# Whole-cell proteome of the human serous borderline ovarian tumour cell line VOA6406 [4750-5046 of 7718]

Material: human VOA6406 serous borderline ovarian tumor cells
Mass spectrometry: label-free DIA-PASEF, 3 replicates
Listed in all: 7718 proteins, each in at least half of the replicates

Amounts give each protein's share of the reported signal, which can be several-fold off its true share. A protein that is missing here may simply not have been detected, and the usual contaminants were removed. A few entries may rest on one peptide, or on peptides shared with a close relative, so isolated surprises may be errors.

COQ8A (Atypical kinase COQ8A, mitochondrial): 23 ppm; B4GAT1 (Beta-1,4-glucuronyltransferase 1): 23 ppm; KTI12 (Protein KTI12 homolog): 23 ppm; TLE3 (Transducin-like enhancer protein 3): 23 ppm; ANKMY2 (Ankyrin repeat and MYND domain-containing protein 2): 23 ppm; FGD4 (FYVE, RhoGEF and PH domain-containing protein 4): 23 ppm; KDM5B (Lysine-specific demethylase 5B): 23 ppm; CCDC50 (Coiled-coil domain-containing protein 50): 23 ppm; ATAD2B (ATPase family AAA domain-containing protein 2B): 23 ppm; ISCU (Iron-sulfur cluster assembly enzyme ISCU): 23 ppm; CKLF (Chemokine-like factor): 23 ppm; FRMD6 (FERM domain-containing protein 6): 23 ppm; KCMF1 (E3 ubiquitin-protein ligase KCMF1): 23 ppm; ZDHHC20 (Palmitoyltransferase ZDHHC20): 23 ppm; GPC1 (Glypican-1): 23 ppm; SYTL1 (Synaptotagmin-like protein 1): 23 ppm; DOCK10 (Dedicator of cytokinesis protein 10): 23 ppm; ANKZF1 (tRNA endonuclease ANKZF1): 23 ppm; GATD1 (Glutamine amidotransferase-like class 1 domain-containing protein 1): 23 ppm; ANKRD11 (Ankyrin repeat domain-containing protein 11): 23 ppm; RBMXL1 (RNA binding motif protein, X-linked-like-1): 23 ppm; CNOT8 (CCR4-NOT transcription complex subunit 8): 23 ppm; ANTXR2 (Anthrax toxin receptor 2): 23 ppm; ANO6 (Anoctamin-6): 23 ppm; RFC1 (Replication factor C subunit 1): 23 ppm; LRRN4 (Leucine-rich repeat neuronal protein 4): 23 ppm.
UBE2E2 (Ubiquitin-conjugating enzyme E2 E2): 23 ppm; ZNHIT2 (Zinc finger HIT domain-containing protein 2): 23 ppm; ZNF706 (Zinc finger protein 706): 23 ppm; FMNL3 (Formin-like protein 3): 23 ppm; STK11IP (Serine/threonine-protein kinase 11-interacting protein): 23 ppm; BUB1B (Mitotic checkpoint serine/threonine-protein kinase BUB1 beta): 23 ppm; FNTA (Protein farnesyltransferase/geranylgeranyltransferase type-1 subunit alpha): 23 ppm; PIK3R1 (Phosphatidylinositol 3-kinase regulatory subunit alpha): 23 ppm; XRCC3 (DNA repair protein XRCC3): 23 ppm; LOXL4 (Lysyl oxidase homolog 4): 23 ppm; ZFP64 (Zinc finger protein 64): 23 ppm; SYVN1 (E3 ubiquitin-protein ligase synoviolin): 23 ppm, found in 2 of 3; ACBD5 (Acyl-CoA-binding domain-containing protein 5): 23 ppm; MED10 (Mediator of RNA polymerase II transcription subunit 10): 23 ppm; BRAT1 (Integrator complex assembly factor BRAT1): 23 ppm; FRMD4B (FERM domain-containing protein 4B): 23 ppm; ST14 (Suppressor of tumorigenicity 14 protein): 23 ppm; BRD8 (Bromodomain-containing protein 8): 23 ppm; PPP2R5C (Serine/threonine-protein phosphatase 2A 56 kDa regulatory subunit gamma isoform): 23 ppm; TTC4 (Tetratricopeptide repeat protein 4): 23 ppm; NHSL3 (NHS-like protein 3): 23 ppm; PPP2CA (Serine/threonine-protein phosphatase 2A catalytic subunit alpha isoform): 23 ppm; PITPNM1 (Membrane-associated phosphatidylinositol transfer protein 1): 23 ppm; SERINC1 (Serine incorporator 1): 23 ppm; IRF9 (Interferon regulatory factor 9): 23 ppm; PHKA2 (Phosphorylase b kinase regulatory subunit alpha, liver isoform): 23 ppm.
NISCH (Nischarin): 23 ppm; GTF2A2 (Transcription initiation factor IIA subunit 2): 23 ppm; DHX57 (Putative ATP-dependent RNA helicase DHX57): 23 ppm; NF2 (Merlin): 23 ppm; PFKFB3 (6-phosphofructo-2-kinase/fructose-2,6-bisphosphatase 3): 23 ppm; CPT2 (Carnitine O-palmitoyltransferase 2, mitochondrial): 23 ppm; SECISBP2L (Selenocysteine insertion sequence-binding protein 2-like): 23 ppm; RAPGEF6 (Rap guanine nucleotide exchange factor 6): 23 ppm; BBLN (Bublin coiled-coil protein): 23 ppm; TGFBR2 (TGF-beta receptor type-2): 23 ppm; ORAI1 (Calcium release-activated calcium channel protein 1): 23 ppm; ARHGAP12 (Rho GTPase-activating protein 12): 23 ppm; GPAA1 (GPI-anchor transamidase component GPAA1): 23 ppm; NSMCE2 (E3 SUMO-protein ligase NSE2): 23 ppm; UBR1 (E3 ubiquitin-protein ligase UBR1): 23 ppm; FMNL2 (Formin-like protein 2): 23 ppm; IAH1 (Isoamyl acetate-hydrolyzing esterase 1 homolog): 23 ppm; ICMT (Protein-S-isoprenylcysteine O-methyltransferase): 23 ppm; ZWILCH (Protein zwilch homolog): 23 ppm; DPH5 (Diphthine methyl ester synthase): 23 ppm; GNG11 (Guanine nucleotide-binding protein G(I)/G(S)/G(O) subunit gamma-11): 23 ppm; MACC1 (Metastasis-associated in colon cancer protein 1): 23 ppm; CDK5 (Cyclin-dependent kinase 5): 23 ppm; ZNF346 (Zinc finger protein 346): 23 ppm; RBPJ (Recombining binding protein suppressor of hairless): 23 ppm; METTL14 (N(6)-adenosine-methyltransferase non-catalytic subunit METTL14): 23 ppm.
EAF1 (ELL-associated factor 1): 23 ppm; KLHL36 (Kelch-like protein 36): 23 ppm; NUDT3 (Diphosphoinositol polyphosphate phosphohydrolase 1): 23 ppm; NEDD1 (Protein NEDD1): 23 ppm; CLN5 (Bis(monoacylglycero)phosphate synthase CLN5): 23 ppm; DNAJB2 (DnaJ homolog subfamily B member 2): 23 ppm; DOCK6 (Dedicator of cytokinesis protein 6): 23 ppm; ADA (Adenosine deaminase): 23 ppm; HAUS1 (HAUS augmin-like complex subunit 1): 23 ppm; ERCC4 (DNA repair endonuclease XPF): 22 ppm; CASKIN2 (Caskin-2): 22 ppm; MICALL1 (MICAL-like protein 1): 22 ppm; MAN1B1 (Endoplasmic reticulum mannosyl-oligosaccharide 1,2-alpha-mannosidase): 22 ppm; SUMF2 (Inactive C-alpha-formylglycine-generating enzyme 2): 22 ppm; QSOX1 (Sulfhydryl oxidase 1): 22 ppm; MKLN1 (Muskelin): 22 ppm; PEX10 (Peroxisome biogenesis factor 10): 22 ppm; AIFM2 (Ferroptosis suppressor protein 1): 22 ppm; SURF1 (Surfeit locus protein 1): 22 ppm; PIEZO1 (Piezo-type mechanosensitive ion channel component 1): 22 ppm; FSD1 (Fibronectin type III and SPRY domain-containing protein 1): 22 ppm; TIMELESS (Protein timeless homolog): 22 ppm; ACYP1 (Acylphosphatase-1): 22 ppm; MED24 (Mediator of RNA polymerase II transcription subunit 24): 22 ppm; PPP1R12C (Protein phosphatase 1 regulatory subunit 12C): 22 ppm; HNF1B (Hepatocyte nuclear factor 1-beta): 22 ppm.
TBC1D1 (TBC1 domain family member 1): 22 ppm; COA3 (Cytochrome c oxidase assembly factor 3 homolog, mitochondrial): 22 ppm; ACSS2 (Acetyl-coenzyme A synthetase, cytoplasmic): 22 ppm; SLIT2 (Slit homolog 2 protein): 22 ppm, found in 2 of 3; RNASEH1 (Ribonuclease H1): 22 ppm; DPCD (Protein DPCD): 22 ppm; PHF10 (PHD finger protein 10): 22 ppm; MAP1LC3A (Microtubule-associated protein 1 light chain 3 alpha): 22 ppm; TLK1 (Serine/threonine-protein kinase tousled-like 1): 22 ppm; CPA4 (Carboxypeptidase A4): 22 ppm; SYTL4 (Synaptotagmin-like protein 4): 22 ppm; ARAP3 (Arf-GAP with Rho-GAP domain, ANK repeat and PH domain-containing protein 3): 22 ppm; KNL1 (Outer kinetochore KNL1 complex subunit KNL1): 22 ppm; TRIM4 (E3 ubiquitin-protein ligase TRIM4): 22 ppm; SLC30A9 (Proton-coupled zinc antiporter SLC30A9, mitochondrial): 22 ppm; LRRN1 (Leucine-rich repeat neuronal protein 1): 22 ppm; TMEM68 (DGAT1/2-independent enzyme synthesizing storage lipids): 22 ppm; ELOA (Elongin-A): 22 ppm; BCL2L12 (Bcl-2-like protein 12): 22 ppm; WWTR1 (WW domain-containing transcription regulator protein 1): 22 ppm; NUBP2 (Cytosolic Fe-S cluster assembly factor NUBP2): 22 ppm; MTARC1 (Mitochondrial amidoxime-reducing component 1): 22 ppm; LETMD1 (LETM1 domain-containing protein 1): 22 ppm; RPF1 (Ribosome production factor 1): 22 ppm; TTC5 (Tetratricopeptide repeat protein 5): 22 ppm; NFKBIB (NF-kappa-B inhibitor beta): 22 ppm.
NOL12 (Nucleolar protein 12): 22 ppm; SNX8 (Sorting nexin-8): 22 ppm; COQ7 (NADPH-dependent 3-demethoxyubiquinone 3-hydroxylase, mitochondrial): 22 ppm; REEP3 (Receptor expression-enhancing protein 3): 22 ppm; AEBP2 (Zinc finger protein AEBP2): 22 ppm; UGT8 (2-hydroxyacylsphingosine 1-beta-galactosyltransferase): 22 ppm; C3orf38 (Uncharacterized protein C3orf38): 22 ppm; ZNF609 (Zinc finger protein 609): 22 ppm; MTPAP (Poly(A) RNA polymerase, mitochondrial): 22 ppm; CDYL (Chromodomain Y-like protein): 22 ppm; ANAPC5 (Anaphase-promoting complex subunit 5): 22 ppm; SIKE1 (Suppressor of IKBKE 1): 22 ppm; CTSH (Pro-cathepsin H): 22 ppm; ATP6V0A2 (V-type proton ATPase 116 kDa subunit a 2): 22 ppm; COL4A1 (Collagen alpha-1(IV) chain): 22 ppm; CEP55 (Centrosomal protein of 55 kDa): 22 ppm; ZNF462 (Zinc finger protein 462): 22 ppm; WDR45B (WD repeat domain phosphoinositide-interacting protein 3): 22 ppm; GNAI1 (Guanine nucleotide-binding protein G(i) subunit alpha-1): 22 ppm; ABCB10 (ATP-binding cassette sub-family B member 10, mitochondrial): 22 ppm; CDC42EP1 (Cdc42 effector protein 1): 22 ppm; MPHOSPH8 (M-phase phosphoprotein 8): 22 ppm; RIOK1 (Serine/threonine-protein kinase RIO1): 22 ppm; KIF14 (Kinesin-like protein KIF14): 22 ppm; KCTD18 (BTB/POZ domain-containing protein KCTD18): 22 ppm; EHD3 (EH domain-containing protein 3): 22 ppm.
ANO10 (Anoctamin-10): 22 ppm; ZNF627 (Zinc finger protein 627): 22 ppm; UXS1 (UDP-glucuronic acid decarboxylase 1): 22 ppm; DOCK5 (Dedicator of cytokinesis protein 5): 22 ppm; NRBF2 (Nuclear receptor-binding factor 2): 22 ppm; TBC1D22A (TBC1 domain family member 22A): 22 ppm; TUFT1 (Tuftelin): 22 ppm; BRAP (BRCA1-associated protein): 21 ppm; GGT1 (Glutathione hydrolase 1 proenzyme): 21 ppm; GDAP2 (Ganglioside-induced differentiation-associated protein 2): 21 ppm; BCHE (Cholinesterase): 21 ppm; TM4SF1 (Transmembrane 4 L6 family member 1): 21 ppm; REL (Proto-oncogene c-Rel): 21 ppm; RABEPK (Rab9 effector protein with kelch motifs): 21 ppm; CRIP1 (Cysteine-rich protein 1): 21 ppm; POLG (DNA polymerase subunit gamma-1): 21 ppm; MAEA (E3 ubiquitin-protein transferase MAEA): 21 ppm; KDM5C (Lysine-specific demethylase 5C): 21 ppm; LRP1 (Prolow-density lipoprotein receptor-related protein 1): 21 ppm; BLOC1S4 (Biogenesis of lysosome-related organelles complex 1 subunit 4): 21 ppm; ELK3 (ETS domain-containing protein Elk-3): 21 ppm; NBAS (NBAS subunit of NRZ tethering complex): 21 ppm; HOXB5 (Homeobox protein Hox-B5): 21 ppm; CHCHD4 (Mitochondrial intermembrane space import and assembly protein 40): 21 ppm; CARD11 (Caspase recruitment domain-containing protein 11): 21 ppm; KRTCAP2 (Dolichyl-diphosphooligosaccharide--protein glycosyltransferase subunit KCP2): 21 ppm.
SARM1 (NAD(+) hydrolase SARM1): 21 ppm; PTPRA (Receptor-type tyrosine-protein phosphatase alpha): 21 ppm; KIF16B (Kinesin-like protein KIF16B): 21 ppm; TRMT6 (tRNA (adenine(58)-N(1))-methyltransferase non-catalytic subunit TRM6): 21 ppm; TPRN (Taperin): 21 ppm; SREK1IP1 (Protein SREK1IP1): 21 ppm; TOR1B (Torsin-1B): 21 ppm; ARSA (Arylsulfatase A): 21 ppm; GNPDA2 (Glucosamine-6-phosphate deaminase 2): 21 ppm, found in 2 of 3; PCIF1 (mRNA (2'-O-methyladenosine-N(6)-)-methyltransferase): 21 ppm; UBP1 (Upstream-binding protein 1): 21 ppm; DVL3 (Segment polarity protein dishevelled homolog DVL-3): 21 ppm; VPS37C (Vacuolar protein sorting-associated protein 37C): 21 ppm; CDC42BPG (Serine/threonine-protein kinase MRCK gamma): 21 ppm; NBR1 (Next to BRCA1 gene 1 protein): 21 ppm; GID8 (Glucose-induced degradation protein 8 homolog): 21 ppm; SUCO (SUN domain-containing ossification factor): 21 ppm; MTO1 (5-taurinomethyluridine-[tRNA] synthase subunit MTO1, mitochondrial): 21 ppm; AMFR (E3 ubiquitin-protein ligase AMFR): 21 ppm; ABT1 (Activator of basal transcription 1): 21 ppm; AHR (Aryl hydrocarbon receptor): 21 ppm; AGGF1 (Angiogenic factor with G patch and FHA domains 1): 21 ppm; SGPP1 (Sphingosine-1-phosphate phosphatase 1): 21 ppm; KIF21A (Kinesin-like protein KIF21A): 21 ppm; NEXN (Nexilin): 21 ppm; SLC12A9 (Solute carrier family 12 member 9): 21 ppm.
PCGF6 (Polycomb group RING finger protein 6): 21 ppm; PHF3 (PHD finger protein 3): 21 ppm; AUH (Methylglutaconyl-CoA hydratase, mitochondrial): 21 ppm; NEK6 (Serine/threonine-protein kinase Nek6): 21 ppm; EFR3A (Protein EFR3 homolog A): 21 ppm; NUBPL (Iron-sulfur cluster transfer protein NUBPL): 21 ppm; GPRIN1 (G protein-regulated inducer of neurite outgrowth 1): 21 ppm; AK5 (Adenylate kinase isoenzyme 5): 21 ppm; RSU1 (Ras suppressor protein 1): 21 ppm; MSLN (Mesothelin): 21 ppm; YIPF1 (Protein YIPF1): 21 ppm; MAIP1 (m-AAA protease-interacting protein 1, mitochondrial): 21 ppm; STAP2 (Signal-transducing adaptor protein 2): 21 ppm; CLK2 (Dual specificity protein kinase CLK2): 21 ppm; MROH1 (Maestro heat-like repeat-containing protein family member 1): 21 ppm; MKRN2 (E3 ubiquitin-protein ligase makorin-2): 21 ppm; CDC42EP5 (Cdc42 effector protein 5): 21 ppm; DDX28 (Probable ATP-dependent RNA helicase DDX28): 21 ppm; MTERF4 (Transcription termination factor 4, mitochondrial): 21 ppm; TRMT2A (tRNA (uracil-5-)-methyltransferase homolog A): 21 ppm; SMG9 (Nonsense-mediated mRNA decay factor SMG9): 21 ppm; WDR87 (WD repeat-containing protein 87): 21 ppm; TPRKB (EKC/KEOPS complex subunit TPRKB): 21 ppm; FAT1 (Protocadherin Fat 1): 21 ppm; RBPMS (RNA-binding protein with multiple splicing): 21 ppm; USF1 (Upstream stimulatory factor 1): 21 ppm.
DHX8 (ATP-dependent RNA helicase DHX8): 21 ppm; RRP36 (Ribosomal RNA processing protein 36 homolog): 21 ppm; TTL (Tubulin--tyrosine ligase): 21 ppm; POLR3C (DNA-directed RNA polymerase III subunit RPC3): 21 ppm; C19orf25 (UPF0449 protein C19orf25): 21 ppm; RAB22A (Ras-related protein Rab-22A): 21 ppm; GRB7 (Growth factor receptor-bound protein 7): 21 ppm; HAUS8 (HAUS augmin-like complex subunit 8): 21 ppm; CENPC (Centromere protein C): 21 ppm; PARVB (Beta-parvin): 21 ppm; SESN2 (Sestrin-2): 21 ppm; MAP2K6 (Dual specificity mitogen-activated protein kinase kinase 6): 21 ppm; PLEKHA1 (Pleckstrin homology domain-containing family A member 1): 21 ppm; NFX1 (Transcriptional repressor NF-X1): 21 ppm; USP28 (Ubiquitin carboxyl-terminal hydrolase 28): 21 ppm; PTK2B (Protein-tyrosine kinase 2-beta): 21 ppm; FNBP1L (Formin-binding protein 1-like): 21 ppm; DSN1 (Kinetochore-associated protein DSN1 homolog): 21 ppm; FAM184A (Protein FAM184A): 21 ppm, found in 2 of 3; PPM1F (Protein phosphatase 1F): 21 ppm; OPTN (Optineurin): 21 ppm; AS3MT (Arsenite methyltransferase): 21 ppm; MSRB2 (Methionine-R-sulfoxide reductase B2, mitochondrial): 21 ppm; FAM114A1 (Protein NOXP20): 21 ppm; CAMSAP3 (Calmodulin-regulated spectrin-associated protein 3): 21 ppm; HDDC2 (5'-deoxynucleotidase HDDC2): 21 ppm.
MT-ND4 (NADH-ubiquinone oxidoreductase chain 4): 21 ppm; CEBPB (CCAAT/enhancer-binding protein beta): 21 ppm; MOB3A (MOB kinase activator 3A): 21 ppm; TYK2 (Non-receptor tyrosine-protein kinase TYK2): 21 ppm; FAM83B (Protein FAM83B): 21 ppm; UBE4B (Ubiquitin conjugation factor E4 B): 21 ppm; MICU2 (Calcium uptake protein 2, mitochondrial): 21 ppm; GPT2 (Alanine aminotransferase 2): 21 ppm; TTPAL (Alpha-tocopherol transfer protein-like): 21 ppm; TBC1D2B (TBC1 domain family member 2B): 21 ppm; FOCAD (Focadhesin): 21 ppm; FAM117B (Protein FAM117B): 21 ppm; DCAF11 (DDB1- and CUL4-associated factor 11): 21 ppm; KIF20B (Kinesin-like protein KIF20B): 21 ppm; BORCS8 (BLOC-1-related complex subunit 8): 21 ppm; FAM177A1 (Protein FAM177A1): 21 ppm; STRIP1 (Striatin-interacting protein 1): 21 ppm; HLA-F (HLA class I histocompatibility antigen, alpha chain F): 21 ppm, found in 2 of 3; SRGAP1 (SLIT-ROBO Rho GTPase-activating protein 1): 21 ppm; PET100 (Protein PET100 homolog, mitochondrial): 21 ppm; C8orf34 (Uncharacterized protein C8orf34): 20 ppm; MAFF (Transcription factor MafF): 20 ppm; GSTM1 (Glutathione S-transferase Mu 1): 20 ppm; PLEKHF2 (Pleckstrin homology domain-containing family F member 2): 20 ppm; GNPAT (Dihydroxyacetone phosphate acyltransferase): 20 ppm; ZNF22 (Zinc finger protein 22): 20 ppm.
NOVA2 (RNA-binding protein Nova-2): 20 ppm; UBE2O ((E3-independent) E2 ubiquitin-conjugating enzyme): 20 ppm; TRAPPC12 (Trafficking protein particle complex subunit 12): 20 ppm; MAP3K4 (Mitogen-activated protein kinase kinase kinase 4): 20 ppm; CHAC2 (Glutathione-specific gamma-glutamylcyclotransferase 2): 20 ppm; PPP2R2D (Serine/threonine-protein phosphatase 2A 55 kDa regulatory subunit B delta isoform): 20 ppm; RNF215 (RING finger protein 215): 20 ppm; IGFBP2 (Insulin-like growth factor-binding protein 2): 20 ppm; PIR (Pirin): 20 ppm; MOXD1 (DBH-like monooxygenase protein 1): 20 ppm; TAPBP (Tapasin): 20 ppm.